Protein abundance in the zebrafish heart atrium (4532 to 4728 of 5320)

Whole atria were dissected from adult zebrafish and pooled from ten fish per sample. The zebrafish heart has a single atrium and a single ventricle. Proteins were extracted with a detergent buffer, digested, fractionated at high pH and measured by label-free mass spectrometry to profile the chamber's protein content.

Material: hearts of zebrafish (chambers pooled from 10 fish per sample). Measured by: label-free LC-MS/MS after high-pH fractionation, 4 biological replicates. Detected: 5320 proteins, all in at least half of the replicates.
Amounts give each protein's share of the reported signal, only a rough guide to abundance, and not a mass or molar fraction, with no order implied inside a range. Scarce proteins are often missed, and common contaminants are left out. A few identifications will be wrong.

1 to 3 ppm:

| symbol | protein name |
| --- | --- |
| aak1b | AP2 associated kinase 1 |
| abca5 | ATP-binding cassette, sub-family A (ABC1), member 5 |
| abi2b | abl-interactor 2b |
| acsl4b | acyl-CoA synthetase long-chain family member 4, like |
| adcy5 | adenylate cyclase 5 |
| ankmy2a | ankyrin repeat and MYND domain containing 2a |
| arhgap17a | Rho GTPase activating protein 17a |
| arhgap5 | Rho GTPase activating protein 5 |
| ascl1b | achaete-scute complex-like 1b (Drosophila) |
| ate1 | arginyltransferase 1 |
| atg5 | ATG5 autophagy related 5 homolog (S. cerevisiae) |
| atp6v1ab | ATPase, H+ transporting, lysosomal V1 subunit Ab |
| atp8a1 | ATPase, aminophospholipid transporter (APLT), class I, type 8A, member 1 |
| ATXN3L | ataxin 3 |
| c3b.2 | complement component 3 |
| CABZ01041610.1 | synaptotagmin II |
| CABZ01077218.1 | Uncharacterized protein |
| capn9 | calpain 9 |
| cbfb | core-binding factor, beta subunit |
| ccdc12 | coiled-coil domain containing 12 |
| ccdc127b | coiled-coil domain containing 127b |
| cdc42ep5 | CDC42 effector protein (Rho GTPase binding) 1b |
| cdkn2aipnl | CDKN2A interacting protein N-terminal like |
| cept1b | choline/ethanolamine phosphotransferase 1b |
| chkb | choline kinase beta |
| CNNM3 | Uncharacterized protein |
| cnot10 | CCR4-NOT transcription complex, subunit 10 |
| cnot6l | CCR4-NOT transcription complex subunit 6-like |
| commd4 | COMM domain containing 4 |
| cpsf3l | cleavage and polyadenylation specific factor 3-like |
| CR352290.1 | p21/Cdc42/Rac1-activated kinase 1 |
| crnkl1 | crooked neck pre-mRNA splicing factor-like 1 (Drosophila) |
| ctdp1 | CTD (carboxy-terminal domain, RNA polymerase II, polypeptide A) phosphatase, subunit 1 |
| CU914487.1 | peptidase inhibitor 16 |
| cux1b | cut-like homeobox 1b |
| DENND4C | DENN/MADD domain containing 4C |
| dlg1l | discs, large (Drosophila) homolog 1, like |
| dnajb4 | DnaJ (Hsp40) homolog, subfamily B, member 4 |
| dnajb6b | DnaJ (Hsp40) homolog, subfamily B, member 6b |
| dock6 | dedicator of cytokinesis 6 |
| ehbp1l1b | EH domain binding protein 1-like 1b |
| elac2 | elaC homolog 2 (E. coli) |
| ENSDARG00000034467 | AHNAK nucleoprotein 2 |
| ENSDARG00000063542 | collagen, type IV, alpha 3 (Goodpasture antigen) binding protein |
| ENSDARG00000075246 | phosphofurin acidic cluster sorting protein 1 |
| ENSDARG00000086525 | echinoderm microtubule associated protein like 4 |
| ENSDARG00000086777 | Uncharacterized protein |
| ENSDARG00000086918 | platelet/endothelial cell adhesion molecule 1 |
| ENSDARG00000087851 | mitochondrial ribosomal protein L53 |
| ENSDARG00000087899 | Uncharacterized protein |
| ENSDARG00000090536 | Uncharacterized protein |
| ENSDARG00000094353 | trafficking protein particle complex 9 |
| epdr1 | ependymin related protein 1 |
| erbb2 | v-erb-b2 erythroblastic leukemia viral oncogene homolog 2, neuro/glioblastoma derived oncogene homolog |
| exosc10 | exosome component 10 |
| fam169ab | family with sequence similarity 169, member Ab |
| fam91a1 | Protein FAM91A1 |
| FKBP15 | FK506 binding protein 15, 133kDa |
| FO704712.1 | SEC16 homolog A (S. cerevisiae) |
| FOXRED1 | FAD-dependent oxidoreductase domain containing 1 |
| gabarapa | GABA(A) receptor-associated protein a |
| gatad2b | GATA zinc finger domain containing 2B |
| gdpd1 | glycerophosphodiester phosphodiesterase domain containing 1 |
| gmppab | GDP-mannose pyrophosphorylase Ab |
| gnaia | guanine nucleotide binding protein (G protein), alpha inhibiting activity polypeptide a |
| gnsb | glucosamine (N-acetyl)-6-sulfatase (Sanfilippo disease IIID), b |
| golga5 | golgi autoantigen, golgin subfamily a, 5 |
| golga7 | golgi autoantigen, golgin subfamily a, 7 |
| gypc | glycophorin C (Gerbich blood group) |
| hdac4 | histone deacetylase 4 |
| hhipl1 | HHIP-like 1 |
| hsd17b7 | hydroxysteroid (17-beta) dehydrogenase 7 |
| hspb6 | heat shock protein, alpha-crystallin-related, b6 |
| igf2r | insulin-like growth factor 2 receptor |
| inpp5l |  |
| itgb3b | integrin beta 3b |
| itpr2 | inositol 1,4,5-triphosphate receptor, type 2 |
| kpna5 | Importin subunit alpha-6 |
| larp1 | La ribonucleoprotein domain family, member 1 |
| larp6 | La ribonucleoprotein domain family, member 6 |
| lsp1 | lymphocyte-specific protein 1 |
| magixb | MAGI family member, X-linked b |
| mcm7 | MCM7 minichromosome maintenance deficient 7 (S. cerevisiae) |
| mef2d | myocyte enhancer factor 2d |
| mfap1 | microfibrillar-associated protein 1 |
| mipep | mitochondrial intermediate peptidase |
| mmp2 | matrix metalloproteinase 2 |
| mpzl1l | myelin protein zero-like 1 like |
| mrc1b | mannose receptor, C type 1b |
| mrpl10 | Large ribosomal subunit protein uL10m |
| mrps2 | mitochondrial ribosomal protein S2 |
| mterf2 | MTERF domain containing 3 |
| mto1 | mitochondrial translation optimization 1 homolog (S. cerevisiae) |
| mvdb | mevalonate (diphospho) decarboxylase b |
| myo9aa | Unconventional myosin-IXAa |
| myom2b |  |
| mzt2b | mitotic spindle organizing protein 2B |
| naa25 | N(alpha)-acetyltransferase 25, NatB auxiliary subunit |
| ncor2 | nuclear receptor co-repressor 2 |
| ndc1 | NDC1 transmembrane nucleoporin |
| nelfa | negative elongation factor complex member A |
| neu3.5 | sialidase 3, tandem duplicate 5 |
| nfia | nuclear factor I/A |
| NFX1 | nuclear transcription factor, X-box binding 1 |
| nle1 | notchless homolog 1 (Drosophila) |
| nos1apa | nitric oxide synthase 1 (neuronal) adaptor protein a |
| notch1b | notch homolog 1b |
| nots | nothepsin |
| npc2 | NPC intracellular cholesterol transporter 2 |
| nup188 | nucleoporin 188 |
| nup85 | nucleoporin 85 |
| OSBP2 | oxysterol binding protein 2 |
| pah | phenylalanine hydroxylase |
| pak4 | p21 protein (Cdc42/Rac)-activated kinase 4 |
| pank1b | pantothenate kinase 1b |
| pdcl | phosducin-like |
| pde10a | phosphodiesterase 10A |
| pfas | phosphoribosylformylglycinamidine synthase |
| pggt1b | protein geranylgeranyltransferase type I, beta subunit |
| PITPNM2 | phosphatidylinositol transfer protein, membrane-associated 2 |
| pla2g7 | phospholipase A2, group VII (platelet-activating factor acetylhydrolase, plasma) |
| pnpla7b | patatin-like phospholipase domain containing 7b |
| ppip5k1a | diphosphoinositol pentakisphosphate kinase 1 |
| ppp1r11 | E3 ubiquitin-protein ligase PPP1R11 |
| ppp2r2aa | protein phosphatase 2, regulatory subunit B, alpha |
| praf2 | PRA1 domain family, member 2 |
| prkcba | protein kinase C, beta a |
| prmt5 | protein arginine methyltransferase 5 |
| prob1 | proline-rich basic protein 1 |
| psat1 | phosphoserine aminotransferase 1 |
| pum3 | Pumilio homolog 3 |
| pvrl2l | poliovirus receptor-related 2 like |
| rbm45 | RNA binding motif protein 45 |
| rcn1 | reticulocalbin 1, EF-hand calcium binding domain |
| rdh12l | retinol dehydrogenase 12, like |
| relb | v-rel reticuloendotheliosis viral oncogene homolog B |
| rgs3 | regulator of G-protein signaling 3a |
| rhogc | ras homolog gene family, member Gc |
| rpl22l1 | ribosomal protein L22-like 1 |
| RPRD1A | regulation of nuclear pre-mRNA domain containing 1A |
| rtfdc1 | replication termination factor 2 domain containing 1 |
| sap30bp | SAP30 binding protein |
| scg2b | Secretogranin-2b |
| SCYL2 | SCY1-like 2 (S. cerevisiae) |
| si:ch1073-287p18.1 | chromosome 8 open reading frame 82 |
| si:ch211-74f19.2 | chromosome 20 open reading frame 27 |
| si:ch73-208g10.1 |  |
| si:dkey-20d21.12 | si:dkey-20d21.12 |
| si:dkey-266f7.1 | nuclear GTPase, germinal center associated |
| si:dkey-32e6.6 | si:dkey-32e6.6 |
| skiv2l | superkiller viralicidic activity 2 (S. cerevisiae homolog)-like |
| slc25a25b | solute carrier family 25 (mitochondrial carrier |
| slc27a4 | solute carrier family 27 (fatty acid transporter), member 4 |
| smad4 | MAD homolog 4 (Drosophila) |
| smarcb1a | SWI/SNF-related matrix-associated actin-dependent regulator of chromatin subfamily B member 1-A |
| smyd5 | Protein-lysine N-trimethyltransferase SMYD5 |
| snx27b | sorting nexin family member 27b |
| spcs1 | signal peptidase complex subunit 1 homolog (S. cerevisiae) |
| sqstm1 | sequestosome 1 |
| srgap1a | SLIT-ROBO Rho GTPase activating protein 1 |
| stag2b | stromal antigen 2b |
| sypl1 | synaptophysin-like 1 |
| tagln3b | transgelin 3b |
| tcea2 | transcription elongation factor A (SII), 2 |
| tgfbr3 | transforming growth factor, beta receptor III |
| THUMPD1 | THUMP domain containing 1 |
| tmem141 | transmembrane protein 141 |
| tmem209 | transmembrane protein 209 |
| tnni3k | TNNI3 interacting kinase |
| TNRC6B | trinucleotide repeat containing 6B |
| TRAPPC10 | trafficking protein particle complex 10 |
| trmt1 | tRNA methyltransferase 1 homolog (S. cerevisiae) |
| ubl7a | ubiquitin-like 7a (bone marrow stromal cell-derived) |
| unc119b | unc-119 homolog b (C. elegans) |
| unc45a | unc-45 homolog A (C. elegans) |
| upf2 | UPF2 regulator of nonsense transcripts homolog (yeast) |
| usp47 | ubiquitin specific peptidase 47 |
| vcpip1 | valosin containing protein (p97)/p47 complex interacting protein 1 |
| vmo1b | vitelline membrane outer layer 1 homolog (chicken) |
| vps39 | vacuolar protein sorting 39 homolog (S. cerevisiae) |
| wdr18 | WD repeat-containing protein 18 |
| wipi2 | WD repeat domain, phosphoinositide interacting 2 |
| wu:fc44c03 | multiple endocrine neoplasia type 1 |
| wu:fc75a09 |  |
| xrcc1 | X-ray repair complementing defective repair in Chinese hamster cells 1 |
| xrcc4 | X-ray repair complementing defective repair in Chinese hamster cells 4 |
| ythdf3 | YTH domain family 3 |
| zc3hc1 | zinc finger, C3HC-type containing 1 |
| zcchc8 | zinc finger, CCHC domain containing 8 |
| zdhhc20b | Palmitoyltransferase ZDHHC20-B |
| zfpm1 | zinc finger protein, multitype 1 |
| zgc:113385 | biogenesis of lysosomal organelles complex-1, subunit 5, muted |
| zgc:172122 | CD200 molecule |
| zgc:194578 | ENTH domain containing 1 |
| zgc:55741 | small glutamine-rich tetratricopeptide repeat (TPR)-containing, alpha |
| zgc:55781 | chromosome 7 open reading frame 25 |
| zgc:91891 | methylenetetrahydrofolate dehydrogenase (NADP+ dependent) 2, methenyltetrahydrofolate cyclohydrolase |